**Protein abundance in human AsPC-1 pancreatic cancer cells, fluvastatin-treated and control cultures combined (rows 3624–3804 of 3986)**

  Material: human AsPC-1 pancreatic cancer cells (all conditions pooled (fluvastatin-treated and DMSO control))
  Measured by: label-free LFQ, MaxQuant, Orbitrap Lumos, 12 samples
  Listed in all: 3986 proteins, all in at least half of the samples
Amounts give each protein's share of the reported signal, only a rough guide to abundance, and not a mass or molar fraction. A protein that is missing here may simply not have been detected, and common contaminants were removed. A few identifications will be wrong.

RBPMS (RNA-binding protein with multiple splicing): 4.5 ppm; YLPM1 (YLP motif-containing protein 1): 4.5 ppm, seen in 10 of 12; MROH1 (Maestro heat-like repeat-containing protein family member 1): 4.5 ppm; TOX4 (TOX high mobility group box family member 4): 4.5 ppm; GPAT3 (Glycerol-3-phosphate acyltransferase 3): 4.5 ppm; KRI1 (Protein KRI1 homolog): 4.5 ppm, seen in 10 of 12; FNDC3A (Fibronectin type-III domain-containing protein 3A): 4.5 ppm, seen in 10 of 12; ECT2 (Protein ECT2): 4.5 ppm, seen in 11 of 12; ARMH3 (Armadillo-like helical domain-containing protein 3): 4.5 ppm, seen in 11 of 12; SEC14L4/SEC14L6 (SEC14-like protein 4): 4.5 ppm; PPIL2 (RING-type E3 ubiquitin-protein ligase PPIL2): 4.5 ppm; ATP6AP1 (V-type proton ATPase subunit S1): 4.5 ppm, seen in 8 of 12; INO80C (INO80 complex subunit C): 4.5 ppm; ADPRS (ADP-ribosylhydrolase ARH3): 4.5 ppm, seen in 10 of 12; CFAP20 (Cilia- and flagella-associated protein 20): 4.5 ppm, seen in 11 of 12.
SAMD4B (Protein Smaug homolog 2): 4.4 ppm, seen in 9 of 12; ZFYVE19 (Abscission/NoCut checkpoint regulator): 4.4 ppm; SLC44A1 (Choline transporter-like protein 1): 4.4 ppm; LPCAT4 (Lysophospholipid acyltransferase LPCAT4): 4.4 ppm; METTL2B (tRNA N(3)-cytidine methyltransferase METTL2B): 4.4 ppm; CCNH (Cyclin-H): 4.4 ppm, seen in 10 of 12; RAB27B/RAB27A (Ras-related protein Rab-27B): 4.4 ppm; RPP14 (Ribonuclease P protein subunit p14): 4.4 ppm, seen in 10 of 12; LACTB (Serine beta-lactamase-like protein LACTB, mitochondrial): 4.3 ppm, seen in 9 of 12; STMN3 (Stathmin-3): 4.3 ppm, seen in 11 of 12; CHUK (Inhibitor of nuclear factor kappa-B kinase subunit alpha): 4.3 ppm; FN3K (Fructosamine-3-kinase): 4.3 ppm, seen in 9 of 12; ASCC2 (Activating signal cointegrator 1 complex subunit 2): 4.3 ppm; CASK (Peripheral plasma membrane protein CASK): 4.3 ppm, seen in 11 of 12; OCRL (Inositol polyphosphate 5-phosphatase OCRL): 4.3 ppm.
POLA2 (DNA polymerase alpha subunit B): 4.3 ppm, seen in 8 of 12; STAT2 (Signal transducer and activator of transcription 2): 4.3 ppm, seen in 10 of 12; ARHGAP26 (Rho GTPase-activating protein 26): 4.3 ppm, seen in 10 of 12; PTPN2 (Tyrosine-protein phosphatase non-receptor type 2): 4.3 ppm, seen in 11 of 12; KIAA1671 (Uncharacterized protein KIAA1671): 4.3 ppm; ZNF787 (Zinc finger protein 787): 4.3 ppm; FANCI (Fanconi anemia group I protein): 4.3 ppm, seen in 9 of 12; TSC2 (Tuberin): 4.2 ppm; MEF2D/MEF2C/MEF2A (Myocyte-specific enhancer factor 2D): 4.2 ppm; AP2S1 (AP-2 complex subunit sigma): 4.2 ppm, seen in 6 of 12; BAZ1B (Tyrosine-protein kinase BAZ1B): 4.2 ppm, seen in 11 of 12; BAG1 (BAG family molecular chaperone regulator 1): 4.2 ppm, seen in 10 of 12; CNOT7 (CCR4-NOT transcription complex subunit 7): 4.2 ppm, seen in 8 of 12; UNG (Uracil-DNA glycosylase): 4.2 ppm; LPIN1 (Phosphatidate phosphatase LPIN1): 4.2 ppm, seen in 9 of 12.
PPP1R21 (Protein phosphatase 1 regulatory subunit 21): 4.2 ppm; MAP3K7 (Mitogen-activated protein kinase kinase kinase 7): 4.2 ppm; NFATC2 (Nuclear factor of activated T-cells, cytoplasmic 2): 4.2 ppm, seen in 11 of 12; TRMT1 (tRNA (guanine(26)-N(2))-dimethyltransferase): 4.2 ppm, seen in 10 of 12; TRAPPC2B/TRAPPC2 (Trafficking protein particle complex subunit 2B): 4.1 ppm; BCS1L (Mitochondrial chaperone BCS1): 4.1 ppm, seen in 8 of 12; GALT (Galactose-1-phosphate uridylyltransferase): 4.1 ppm, seen in 9 of 12; PSMG3 (Proteasome assembly chaperone 3): 4.1 ppm, seen in 9 of 12; TRAPPC8 (Trafficking protein particle complex subunit 8): 4.1 ppm; DBT (Lipoamide acyltransferase component of branched-chain alpha-keto acid dehydrogenase complex, mitochondrial): 4.1 ppm; KIN (DNA/RNA-binding protein KIN17): 4.1 ppm, seen in 9 of 12; IPO11 (Importin-11): 4.1 ppm, seen in 9 of 12; SPOUT1 (28S rRNA (uridine-N(3))-methyltransferase): 4.1 ppm; ASCC1 (Activating signal cointegrator 1 complex subunit 1): 4.1 ppm, seen in 7 of 12; CLPTM1L (Lipid scramblase CLPTM1L): 4.1 ppm, seen in 10 of 12.
LLGL1 (Lethal(2) giant larvae protein homolog 1): 4.1 ppm, seen in 9 of 12; FIBP (Acidic fibroblast growth factor intracellular-binding protein): 4.1 ppm; SEC62 (Translocation protein SEC62): 4 ppm; SNX17 (Sorting nexin-17): 4 ppm, seen in 9 of 12; GRB10 (Growth factor receptor-bound protein 10): 4 ppm, seen in 11 of 12; Mgu (Uroporphyrinogen-III synthase): 4 ppm, seen in 11 of 12; NUCKS1 (Nuclear ubiquitous casein and cyclin-dependent kinase substrate 1): 4 ppm, seen in 10 of 12; ZGPAT (Zinc finger CCCH-type with G patch domain-containing protein): 4 ppm; ANKZF1 (tRNA endonuclease ANKZF1): 4 ppm, seen in 11 of 12; TXNIP (Thioredoxin-interacting protein): 4 ppm, seen in 10 of 12; ZNFX1 (NFX1-type zinc finger-containing protein 1): 4 ppm; AP1S1 (AP-1 complex subunit sigma-1A): 4 ppm, seen in 11 of 12; FBXO7 (F-box only protein 7): 4 ppm, seen in 10 of 12; MAZ (Myc-associated zinc finger protein): 4 ppm; TPM2 (Tropomyosin beta chain): 4 ppm.
NRF1 (Nuclear respiratory factor 1): 4 ppm, seen in 9 of 12; BCR (Breakpoint cluster region protein): 3.9 ppm, seen in 11 of 12; VPS45 (Vacuolar protein sorting-associated protein 45): 3.9 ppm; FLYWCH2 (FLYWCH family member 2): 3.9 ppm; ATM (Serine-protein kinase ATM): 3.9 ppm, seen in 11 of 12; NCAPD3 (Condensin-2 complex subunit D3): 3.9 ppm, seen in 8 of 12; TUT1 (Speckle targeted PIP5K1A-regulated poly(A) polymerase): 3.9 ppm; CMTR2 (Cap-specific mRNA (nucleoside-2'-O-)-methyltransferase 2): 3.9 ppm, seen in 8 of 12; APAF1 (Apoptotic protease-activating factor 1): 3.9 ppm, seen in 8 of 12; DPM3 (Dolichol-phosphate mannosyltransferase subunit 3): 3.9 ppm; ABCC1 (Multidrug resistance-associated protein 1): 3.9 ppm, seen in 8 of 12; M6PR (Cation-dependent mannose-6-phosphate receptor): 3.9 ppm, seen in 11 of 12; CHEK1 (Serine/threonine-protein kinase Chk1): 3.9 ppm, seen in 10 of 12; ATP6V1F (V-type proton ATPase subunit F): 3.9 ppm, seen in 10 of 12; PHKG2 (Phosphorylase b kinase gamma catalytic chain, liver/testis isoform): 3.8 ppm, seen in 10 of 12.
DHRS7 (Dehydrogenase/reductase SDR family member 7): 3.8 ppm, seen in 9 of 12; FUCA2 (Plasma alpha-L-fucosidase): 3.8 ppm; SNAPIN (SNARE-associated protein Snapin): 3.8 ppm, seen in 7 of 12; GPAA1 (GPI-anchor transamidase component GPAA1): 3.8 ppm; MAP4K5 (Mitogen-activated protein kinase kinase kinase kinase 5): 3.8 ppm; MAP2K7 (Dual specificity mitogen-activated protein kinase kinase 7): 3.8 ppm, seen in 6 of 12; CLP1 (Polyribonucleotide 5'-hydroxyl-kinase Clp1): 3.8 ppm; DPH6 (Diphthine--ammonia ligase): 3.8 ppm; UTP25 (U3 small nucleolar RNA-associated protein 25 homolog): 3.8 ppm, seen in 11 of 12; TMEM245 (Transmembrane protein 245): 3.8 ppm, seen in 10 of 12; UTP23 (rRNA-processing protein UTP23 homolog): 3.7 ppm, seen in 8 of 12; LSR (Lipolysis-stimulated lipoprotein receptor): 3.7 ppm, seen in 11 of 12; LCMT1 (Leucine carboxyl methyltransferase 1): 3.7 ppm; GTF2H1 (General transcription factor IIH subunit 1): 3.7 ppm, seen in 11 of 12; ASPSCR1 (Tether containing UBX domain for GLUT4): 3.7 ppm, seen in 11 of 12.
NEDD4 (E3 ubiquitin-protein ligase NEDD4): 3.7 ppm, seen in 8 of 12; EZH2 (Histone-lysine N-methyltransferase EZH2): 3.7 ppm, seen in 9 of 12; ZZEF1 (Zinc finger ZZ-type and EF-hand domain-containing protein 1): 3.7 ppm; ACBD6 (Acyl-CoA-binding domain-containing protein 6): 3.7 ppm, seen in 11 of 12; MPHOSPH8 (M-phase phosphoprotein 8): 3.7 ppm, seen in 9 of 12; CHML (Rab proteins geranylgeranyltransferase component A 2): 3.7 ppm, seen in 11 of 12; TOR4A (Torsin-4A): 3.7 ppm, seen in 8 of 12; TNFAIP2 (Tumor necrosis factor alpha-induced protein 2): 3.7 ppm, seen in 11 of 12; MGAT4B (Alpha-1,3-mannosyl-glycoprotein 4-beta-N-acetylglucosaminyltransferase B): 3.6 ppm, seen in 10 of 12; CASP4 (Caspase-4): 3.6 ppm; MUC13 (Mucin-13): 3.6 ppm, seen in 7 of 12; SDF2 (Stromal cell-derived factor 2): 3.6 ppm, seen in 11 of 12; RALGAPB (Ral GTPase-activating protein subunit beta): 3.6 ppm; CAMSAP3 (Calmodulin-regulated spectrin-associated protein 3): 3.6 ppm, seen in 11 of 12; GNPDA2 (Glucosamine-6-phosphate deaminase 2): 3.6 ppm, seen in 8 of 12.
GSKIP (GSK3B-interacting protein): 3.6 ppm, seen in 8 of 12; FCGRT (IgG receptor FcRn large subunit p51): 3.6 ppm, seen in 10 of 12; KLHDC4 (Kelch domain-containing protein 4): 3.6 ppm; TRAPPC13 (Trafficking protein particle complex subunit 13): 3.6 ppm, seen in 10 of 12; RETSAT (All-trans-retinol 13,14-reductase): 3.5 ppm, seen in 8 of 12; NUDT8 (Mitochondrial coenzyme A diphosphatase NUDT8): 3.5 ppm, seen in 10 of 12; ATP6V1D (V-type proton ATPase subunit D): 3.5 ppm, seen in 7 of 12; PEX3 (Peroxisomal biogenesis factor 3): 3.5 ppm; FRMD8 (FERM domain-containing protein 8): 3.5 ppm; ADO (2-aminoethanethiol dioxygenase): 3.5 ppm, seen in 11 of 12; SGF29 (SAGA-associated factor 29): 3.5 ppm; UQCC2 (Ubiquinol-cytochrome c reductase complex assembly factor 2): 3.5 ppm, seen in 7 of 12; HMGN1 (Non-histone chromosomal protein HMG-14): 3.5 ppm; MAFF (Transcription factor MafF): 3.5 ppm; RAPGEF6 (Rap guanine nucleotide exchange factor 6): 3.5 ppm, seen in 9 of 12.
TMEM205 (Transmembrane protein 205): 3.5 ppm, seen in 8 of 12; YJU2 (Splicing factor YJU2): 3.5 ppm, seen in 10 of 12; PMS1 (PMS1 protein homolog 1): 3.5 ppm, seen in 8 of 12; DMAC2 (Distal membrane-arm assembly complex protein 2): 3.4 ppm, seen in 10 of 12; SMG1 (Serine/threonine-protein kinase SMG1): 3.4 ppm; SOWAHC (Ankyrin repeat domain-containing protein SOWAHC): 3.4 ppm, seen in 10 of 12; ARID1B (AT-rich interactive domain-containing protein 1B): 3.4 ppm, seen in 11 of 12; FGD6 (FYVE, RhoGEF and PH domain-containing protein 6): 3.4 ppm; NFXL1 (NF-X1-type zinc finger protein NFXL1): 3.4 ppm; MST1R (Macrophage-stimulating protein receptor): 3.4 ppm; INTS11 (Integrator complex subunit 11): 3.4 ppm, seen in 9 of 12; STK32C (Serine/threonine-protein kinase 32C): 3.4 ppm, seen in 10 of 12; CCDC9 (Coiled-coil domain-containing protein 9): 3.3 ppm; NDUFAF4 (NADH dehydrogenase [ubiquinone] 1 alpha subcomplex assembly factor 4): 3.3 ppm; UQCC3 (Ubiquinol-cytochrome-c reductase complex assembly factor 3): 3.3 ppm, seen in 7 of 12.
REL (Proto-oncogene c-Rel): 3.3 ppm, seen in 9 of 12; BRD2 (Bromodomain-containing protein 2): 3.3 ppm, seen in 7 of 12; URGCP (Up-regulator of cell proliferation): 3.3 ppm; NUDT4/NUDT4B (Diphosphoinositol polyphosphate phosphohydrolase 2): 3.3 ppm, seen in 9 of 12; CEP170B (Centrosomal protein of 170 kDa protein B): 3.3 ppm; GALNT5 (Polypeptide N-acetylgalactosaminyltransferase 5): 3.3 ppm, seen in 7 of 12; EPS15L1 (Epidermal growth factor receptor substrate 15-like 1): 3.3 ppm; TTI2 (TELO2-interacting protein 2): 3.3 ppm; CPD (Carboxypeptidase D): 3.2 ppm, seen in 8 of 12; DPP7 (Dipeptidyl peptidase 2): 3.2 ppm; HUS1 (Checkpoint protein HUS1): 3.2 ppm, seen in 10 of 12; MKLN1 (Muskelin): 3.2 ppm, seen in 10 of 12; MARS2 (Methionine--tRNA ligase, mitochondrial): 3.2 ppm, seen in 10 of 12; TBC1D22A (TBC1 domain family member 22A): 3.2 ppm, seen in 11 of 12; SRCAP (Helicase SRCAP): 3.2 ppm.
EHHADH (Peroxisomal bifunctional enzyme): 3.1 ppm, seen in 11 of 12; COQ8A (Atypical kinase COQ8A, mitochondrial): 3.1 ppm, seen in 8 of 12; SIL1 (Nucleotide exchange factor SIL1): 3.1 ppm, seen in 8 of 12; ZFYVE16 (Zinc finger FYVE domain-containing protein 16): 3.1 ppm, seen in 8 of 12; FCF1 (rRNA-processing protein FCF1 homolog): 3.1 ppm, seen in 11 of 12; TUT7 (Terminal uridylyltransferase 7): 3.1 ppm, seen in 11 of 12; ANKLE2 (Ankyrin repeat and LEM domain-containing protein 2): 3.1 ppm, seen in 11 of 12; MAP3K6 (Mitogen-activated protein kinase kinase kinase 6): 3.1 ppm, seen in 11 of 12; COG8 (Conserved oligomeric Golgi complex subunit 8): 3.1 ppm, seen in 9 of 12; NCKIPSD (NCK-interacting protein with SH3 domain): 3.1 ppm, seen in 8 of 12; CHCHD1 (Small ribosomal subunit protein mS37): 3.1 ppm, seen in 6 of 12; HLCS (Biotin--protein ligase): 3.1 ppm, seen in 9 of 12; PPP3R1 (Calcineurin subunit B type 1): 3.1 ppm, seen in 8 of 12; APOL2 (Apolipoprotein L2): 3 ppm, seen in 11 of 12; HPS6 (BLOC-2 complex member HPS6): 3 ppm, seen in 11 of 12.
MCRIP2 (MAPK regulated corepressor interacting protein 2): 3 ppm.